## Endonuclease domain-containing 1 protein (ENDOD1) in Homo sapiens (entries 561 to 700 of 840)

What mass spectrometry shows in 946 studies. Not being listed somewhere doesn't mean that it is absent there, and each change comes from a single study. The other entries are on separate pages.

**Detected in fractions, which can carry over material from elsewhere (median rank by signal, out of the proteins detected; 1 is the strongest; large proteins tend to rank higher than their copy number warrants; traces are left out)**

- brain microvessels, microvessels  no. 390 of 1600 (1 study)
- HCT116 cells, nucleus  no. 670 of 4700 (1 study)
- PNT2 cells, membranes  no. 560 of 3000 (1 study)
- MRC-5 cells, membranes  no. 540 of 2800 (1 study)
- iPSC-derived astrocytes, extracellular vesicles (Homo sapiens with JC polyomavirus)  no. 620 of 3600 (1 study)
- iPSC-derived astrocytes, extracellular vesicles  no. 660 of 3600 (1 study)
- rhabdomyosarcoma cells, membranes  no. 740 of 4500 (1 study)
- hippocampus, RIPA buffer extract  no. 720 of 4200 (1 study)
- kidney tubulointerstitium, cellular fraction  no. 510 of 2000 (1 study)
- angular gyrus, sarkosyl-insoluble fraction  no. 990 of 7500 (1 study)
- cerebral cortex, synaptoneurosomes  no. 840 of 5400 (1 study)
- HEK293T cells, SEC61b-positive ER membrane vesicles  no. 480 of 1700 (1 study)
- glioblastoma cells, mitochondria-associated membranes  no. 1200 of 7500 (1 study)
- HCT116 cells, membranes  no. 660 of 2400 (1 study)
- white matter, extracellular vesicles  no. 800 of 3500 (1 study)
- LNCaP cells, extracellular vesicles  no. 930 of 3800 (1 study)
- NCI-H358 cells in decellularized lung scaffold, extracellular matrix extract (Homo sapiens with Rattus norvegicus)  no. 830 of 3000 (1 study)
- engineered vascular tissue, soluble extract  no. 1400 of 8100 (1 study)
- iPSC-derived motor neurons, synaptosomes  no. 930 of 3300 (1 study)
- vascular smooth muscle cells, extracellular vesicles  no. 1100 of 3900 (1 study)
- LAPC-4 cells, extracellular vesicles  no. 1400 of 5600 (1 study)
- fibroblasts, organelles (Homo sapiens with Murine respirovirus)  no. 1700 of 6700 (1 study)
- fibroblasts, organelles  no. 1700 of 6700 (1 study)
- engineered vascular tissue, ECM-enriched extract (guanidine)  no. 1900 of 7800 (1 study)
- IMR-90 cells, soluble fraction  no. 1900 of 7100 (1 study)
- A549 cells, late endosomes (Homo sapiens with Influenza A virus)  no. 1900 of 7200 (1 study)
- HEK293 cells, mitochondria  no. 1900 of 7000 (2 studies, 1800 to 1900)
- A549 cells, early endosomes (Homo sapiens with Influenza A virus)  no. 2100 of 7400 (1 study)

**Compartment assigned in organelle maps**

- endoplasmic reticulum (UniProt gives secreted)  MRC-5 cells, HEK293 cells, SGBS adipocytes, THP-1 cells, iNeurons
- cytoplasm (UniProt gives secreted)  MRC-5 cells, fibroblasts
- Golgi apparatus, including endosome and lysosome (UniProt gives secreted)  MCF7 cells, NCI-H322 cells, U251 cells

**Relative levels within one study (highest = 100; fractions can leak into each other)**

- biliary tract cancer cell lines 100, upper aerodigestive tract cancer cell lines 74, skin cancer cell lines 66, central nervous system cancer cell lines 66, down to bone cancer cell lines 23
- HCC1569 cells 100, HCC1954 cells 80, HCC70 cells 77, MCF7 cells 53, down to LCC2 cells 32
- HCC38 cells 100, HCC1143 cells 76, MCF7 cells 73, CAL-51 cells 60, down to T47D cells 37
- MDA-MB-231 cells 100, HCC2157 cells 55, HCC1599 cells 51, MDA-MB-468 cells 47, down to SUM185PE cells 28
- hepatic stellate cells 100, liver sinusoidal endothelial cells 47, Kupffer cells 19, hepatocytes 6
- HT-29 cells 100, RKO cells 18, induced pluripotent stem cells 15
- foreskin fibroblasts 100, embryoid bodies 41, embryonic stem cells 34
- foreskin fibroblasts 100, embryoid bodies 37, embryonic stem cells 27
- ME-1 cells 100, RS4;11 cells 70, HEL92.1.7 cells 51, MM1 cells 39, down to SKM-1 cells 10
- SK-MEL-1 cells 100, SK-MEL-3 cells 91, SH-4 cells 58, RPMI-7951 cells 56, down to A375 cells 23
- RCH-ACV cells 100, A3 cells 96, MHH-CALL-3 cells 72, BE-13 cells 70, down to COG-LL-317 cells 15
- SU.86.86 cells 100, TT cells 30, KYSE-270 cells 28, COR-L24 cells 19
- Caco-2 cells membranes 100, PNT2 cells membranes 70, SK-BR-3 cells membranes 11
- iPSC-derived endothelial cells 100, HUVEC 68, induced pluripotent stem cells 2
- SK-N-AS cells 100, CAL-33 cells 80, Jurkat cells 51, HEK293T cells 19
- stromal vascular fraction 100, white adipose tissue 33, adipocytes 11
- RPE1 cells 100, HCT116 cells 87, U2OS cells 60, HEK293T cells 23
- SNU-387 cells 100, HuH-6 cells 98, HLE cells 82, HLF cells 72, down to Hep3B cells 1
- Jurkat cells 100, NCI-H1975 cells 50, SK-MEL-2 cells 38, NCI-H2030 cells 34, down to A431 cells 14
- AsPC-1 cells 100, SW1990 cells 68, PANC-1 cells 51, Panc 10.05 cells 20, down to MIA PaCa-2 cells 6
- LNCaP cells 100, Jurkat cells 16, GAMG cells 11, U2OS cells 10, down to RKO cells 2
- SNU-387 cells 100, Huh-6 cells 100, HLE cells 83, HLF cells 73, down to Hep3B cells 1
- NCI-H1437 cells culture medium 100, NCI-H1975 cells culture medium 51, NCI-H23 cells culture medium 12
- astrocytes 100, GIN31 cells 56, GIN8 cells 28, GIN28 cells 27
- astrocytes membranes 100, GIN31 cells membranes 99, GIN28 cells membranes 45, GIN8 cells membranes 41
- MDA-MB-231 cells 100, MCF10A cells 88, BT-549 cells 3
- fractions of HEK293T cells: REEP5-positive ER membrane vesicles 100, microsomes 9, whole 4
- fractions of HEK293T cells: SEC61b-positive ER membrane vesicles 100, microsomes 16, whole 5
- fractions of MDA-MB-231 cells: large extracellular vesicles 100, motile vesicles 72, blebbisomes 59, small extracellular vesicles 16

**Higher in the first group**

- human 1BR3-hTERT immortalized fibroblasts | 6 Gy irradiation (48 h) vs untreated, in PBRM1 knockout cells | 1.4-fold (n=2)
- human A375 melanoma cells | riboflavin-deficient vs 1 µM riboflavin medium, 144 h | 1.7-fold (n=5)
- human A673 Ewing sarcoma cells with doxycycline-inducible EWSR1-FLI1 shRNA | doxycycline-induced EWSR1-FLI1 knockdown vs untreated | 3-fold (n=3)
- human ASC/TERT1 adipose-derived mesenchymal stem cells carrying an empty vector | osteogenic induction for 14 days vs growth medium (day 0), mock control cells | 5.2-fold (n=3)
- primary B cells isolated from human peripheral blood and cultured | EBV infection (4 days) vs uninfected | 1.3-fold (n=3)
- primary B cells isolated from human peripheral blood and cultured | EBV infection (7 days) vs uninfected | 1.6-fold (n=3)
- primary B cells isolated from human peripheral blood and cultured | EBV infection (14 days) vs uninfected | 1.6-fold (n=3)
- primary B cells isolated from human peripheral blood and cultured | EBV infection (28 days) vs uninfected | 1.8-fold (n=3)
- human bone marrow-derived mesenchymal stromal cells expanded in culture | adipogenic differentiation (14 days) vs undifferentiated | 2.2-fold (n=5)
- human CD4+ T cells infected in vitro with wild-type HIV-1 | tazemetostat vs DMSO, wild-type HIV-1 infection | 1.7-fold (n=6)
- primary human CD4 T cells | 100 U interferon-beta vs vehicle at time point 7 | 2.3-fold (n=4)
- primary human CD4 T cells | 1000 U interferon-beta vs vehicle at time point 7 | 2.7-fold (n=4)
- differentiated epithelial cells of human colon organoids grown in vitro vs stem cells of human colon organoids grown in vitro | differentiated cells vs stem cells | 1.8-fold (n=3)
- 10-week cortical organoids differentiated from human induced pluripotent stem cells vs human induced pluripotent stem cells (UCLiOO017-A-1 line) | cortical organoids (IDMA medium) vs undifferentiated iPSCs | 14-fold (n=3)
- 10-week cortical organoids differentiated from human induced pluripotent stem cells vs human induced pluripotent stem cells (UCLiOO017-A-1 line) | cortical organoids (BrainPhys medium) vs undifferentiated iPSCs | 14-fold (n=3)
- human neocortex-derived neuroepithelial stem cell cultures | 120 days of differentiation vs undifferentiated stem cells | 1.7-fold (n=2)
- embryoid bodies differentiated from human HS980 embryonic stem cells vs human HS980 embryonic stem cells | embryoid body differentiation vs undifferentiated stem cells | 1.3-fold (n=3)
- human gingival fibroblasts cultured in vitro | HSV-1 infection 36 h vs 0 h | 1.7-fold (n=3)
- human gingival fibroblasts cultured in vitro | HSV-1 infection 48 h vs 0 h | 1.7-fold (n=3)
- human gingival fibroblasts cultured in vitro | HSV-1 infection 72 h vs 0 h | 1.7-fold (n=3)
- conditioned medium of patient-derived human glioblastoma cell lines MGG4, MGG6 and MGG8 | differentiated glioma cells vs glioma stem-like cells | quantified only in differentiated cells (n=3)
- patient-derived GNS166 glioma stem cells cultured as adherent neural stem cell cultures | 5 µM FRB44 vs untreated | 1.9-fold (n=4)
- patient-derived GNS166 glioma stem cells cultured as adherent neural stem cell cultures | 5 µM FRB56 vs untreated | 1.7-fold (n=4)
- human GSC456 glioblastoma stem cells | YRDC knockdown vs control knockdown, both in high threonine medium | 1.4-fold (n=4)
- human HEK293 cells | ATP5F1B knockout vs wild type | 1.6-fold (n=3)
- mitoplasts from human HEK293 cells | ATPAF1, ATPAF2 and FMC1 triple knockout vs wild type | 1.6-fold (n=2)
- human HepG2 cells | simvastatin (25 µM, 48 h) vs vehicle control | 2.8-fold (n=3, technical repeats)
- human HFF-1 foreskin fibroblasts | HCMV infection (72 h) vs mock, in wild-type cells | 1.5-fold (n=4)
- human HT29 colorectal cancer cells | PHD2 and GSTP1 double knockout vs control | 1.6-fold (n=3)
- human hTERT RPE-1 retinal pigment epithelial cells | ionizing radiation-induced senescence vs proliferating cells | 1.7-fold (n=4)
- human imBMEP-A immortalized bone marrow erythroid progenitor cells | day 7 vs day 0 of differentiation | 9-fold (n=8)
- induced hepatocytes differentiated from human iPSCs in culture vs human induced pluripotent stem cells | induced hepatocytes vs iPSCs, both control | 12-fold (n=5)
- human hiPSC-derived Ngn2-induced neurons vs human hiPSCs | Ngn2-induced neurons (18 days) vs hiPSCs | 95-fold (n=2)
- H9 human embryonic stem cells differentiating into induced neurons by NGN2 induction | day 2 vs day 0 of neuronal differentiation | 1.5-fold (n=2)
- H9 human embryonic stem cells differentiating into induced neurons by NGN2 induction | day 4 vs day 0 of neuronal differentiation | 2.2-fold (n=2)
- H9 human embryonic stem cells differentiating into induced neurons by NGN2 induction | day 6 vs day 0 of neuronal differentiation | 2.3-fold (n=2)
- H9 human embryonic stem cells differentiating into induced neurons by NGN2 induction | day 8 vs day 0 of neuronal differentiation | 2.6-fold (n=2); this study has 4 more such comparisons
- human iPSC-derived NGN2-induced glial-free excitatory neurons (igNeurons) differentiated from iPSCs | day 15 vs day 9 of differentiation | 2.3-fold (n=3)
- human iPSC-derived cells carrying doxycycline-inducible NGN2, cultured feeder-free | day 7 of neuronal induction vs undifferentiated iPSCs | 4.3-fold (n=3)
- human iPSC-derived cells carrying doxycycline-inducible NGN2, cultured feeder-free | day 14 of neuronal induction vs undifferentiated iPSCs | 8.9-fold (n=3)
- human iPSC-derived cardiomyocytes | day 60 vs day 5 of maturation, cTnC D65A mutant | quantified only in D65A day 60 flat (n=3)
- human iPSC-derived endothelial cells vs human induced pluripotent stem cells | iPSC-derived endothelial cells (day 21) vs undifferentiated iPSCs | 37-fold (n=3)
- human induced pluripotent stem cells differentiated into keratinocytes in culture | day 17 of differentiation vs day 0 | 13-fold (n=5)
- human KOLF2.1J iPSCs differentiated into neurons in culture | day 7 of neuronal differentiation vs undifferentiated iPSCs | 5.8-fold (n=5)
- human KOLF2.1J iPSCs differentiated into neurons in culture | day 10 of neuronal differentiation vs undifferentiated iPSCs | 15-fold (n=5)
- human KOLF2.1J iPSCs differentiated into neurons in culture | day 14 of neuronal differentiation vs undifferentiated iPSCs | 22-fold (n=5)
- human KOLF2.1J iPSCs differentiated into neurons in culture | day 21 of neuronal differentiation vs undifferentiated iPSCs | 29-fold (n=5)
- human KOLF2.1J iPSCs differentiated into neurons in culture | day 28 of neuronal differentiation vs undifferentiated iPSCs | 33-fold (n=5)
- human Ff-I01 iPSCs differentiated into hepatocyte-like cells in 2D culture | day 4 of differentiation vs day 0 iPSCs | 2-fold (n=2)
- human Ff-I01 iPSCs differentiated into hepatocyte-like cells in 2D culture | day 7 of differentiation vs day 0 iPSCs | 1.8-fold (n=3)
- human Ff-I01 iPSCs differentiated into hepatocyte-like cells in 2D culture | day 9 of differentiation vs day 0 iPSCs | 1.7-fold (n=3)
- human Ff-I01 iPSCs differentiated into hepatocyte-like cells in 2D culture | day 11 of differentiation vs day 0 iPSCs | 2-fold (n=3); this study has 3 more such comparisons
- human JeKo-1 mantle cell lymphoma cells with CRISPR activation | CTL019 CAR-T cells (3 days) vs no CAR-T cells, non-targeting control | 1.6-fold (n=3)
- human K029A melanoma cells | pitavastatin (24 h) vs DMSO, in BRAF-inhibitor resistant cells | 1.4-fold (n=3)
- chronically BRAF-inhibitor adapted human K029A melanoma cells | pitavastatin (24 h) vs DMSO, in LacZ-expressing cells | 1.4-fold (n=3)
- human K562 cells with SNORD98 gene inactivated | PMA vs untreated, in SNORD98-inactivated cells | 2.3-fold (n=4)
- human K562 cells with SNORD91A gene inactivated | PMA vs untreated, in SNORD91A-inactivated cells | 2.1-fold (n=4)
- human K562 chronic myeloid leukemia cells and their imatinib-resistant derivative ImR | imatinib-resistant ImR vs parental K562, both drug-free | 1.7-fold (n=4)
- adjacent non-tumour kidney tissue from patients with chromophobe renal cell carcinoma | chromophobe renal cell carcinoma tumour vs adjacent healthy kidney tissue | 2.7-fold (n=10)
- immortalized human KM155C25 skeletal muscle satellite cells | differentiation day 2 (48 h) vs proliferating myoblasts (day -1) | 1.7-fold (n=3)
- immortalized human KM155C25 skeletal muscle satellite cells | differentiation day 3 (72 h) vs proliferating myoblasts (day -1) | 2.2-fold (n=3)
- immortalized human KM155C25 skeletal muscle satellite cells | differentiation day 4 (96 h) vs proliferating myoblasts (day -1) | 2.5-fold (n=3)
- formalin-fixed paraffin-embedded liver tissue from patients with hepatocellular carcinoma | lymphocyte-rich hepatocellular carcinoma vs adjacent normal tissue | 1.7-fold (n=13)
- human LNCaP prostate cancer cells vs human RWPE-1 benign prostate epithelial cells | LNCaP prostate cancer cells vs benign RWPE-1 cells, both in MEM | 3.6-fold (n=3)
- human LNCaP cells grown in charcoal-stripped serum medium | 10 nM R1881 vs ethanol vehicle | 1.6-fold (n=3)
- human LNCaP cells | compound T (48 h) vs DMSO | 1.6-fold (n=3)
- membrane proteins from human lung adenocarcinoma cell lines | CL1-5 cell line vs CL1-0 cell line | 4.4-fold (n=3)
- IL-2 expanded human MAIT cells isolated from blood and cultured | stimulation (anti-CD3/CD28, IL-12, IL-18, 18 h) vs IL-2 only | 1.6-fold (n=4)
- human MCF7 breast cancer cells | STARD7 shRNA knockdown vs control shRNA | 1.7-fold (n=3)
- human MDA-MB-231 breast cancer cells | palbociclib (7 days) vs DMSO, in serum-containing medium | 2.2-fold (n=2)
- human MDA-MB-231 breast cancer cells | palbociclib (7 days) vs DMSO, serum-free medium for the last 24 h | 2-fold (n=3)
- serum-free culture medium of human MDA-MB-231 breast cancer cells | palbociclib (7 days) vs DMSO | 1.6-fold (n=3)
- human MHH-ES-1 Ewing sarcoma cells with doxycycline-inducible EWSR1-FLI1 shRNA | doxycycline-induced EWSR1-FLI1 knockdown vs untreated | 6.5-fold (n=3)
- human MO3.13 oligodendroglial cell line | PMA (96 h) vs untreated | 3.8-fold (n=3)
- human MO3.13 oligodendroglial cell line | PMA vs untreated | 1.7-fold (n=3)
- in vitro polarized macrophages derived from blood monocytes of healthy donors | M1 polarization (LPS + IFN-gamma) vs M2 polarization (IL-4 + IL-13) | 5.5-fold (n=3)
- primary human myotubes differentiated in culture from skeletal muscle myoblasts in serum-free medium | day 10 vs day 1 of differentiation, without IGF1 | 2-fold (n=4)
- primary human myotubes differentiated in culture from skeletal muscle myoblasts in serum-free medium | day 10 vs day 1 of differentiation, with IGF1 | 2.5-fold (n=4)
- human OCI-Ly8 diffuse large B cell lymphoma cells | EZH2 inhibitor vs DMSO | 2-fold (n=4)
- human OCI-Ly8 diffuse large B cell lymphoma cells | DOT1L inhibitor plus EZH2 inhibitor vs DMSO | 2.6-fold (n=4)